Title: NCU08998 – 4-aminobutyrate aminotransferase in Neurospora crassa

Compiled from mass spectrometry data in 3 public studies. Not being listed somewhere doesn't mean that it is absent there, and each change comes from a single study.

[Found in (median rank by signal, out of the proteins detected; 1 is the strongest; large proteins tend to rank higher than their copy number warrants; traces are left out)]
* mycelium | #220 of 3600 (1 study)
* conidia | #240 of 3600 (1 study)
* cultured cells | #650 of 3200 (2 studies, 600 to 700)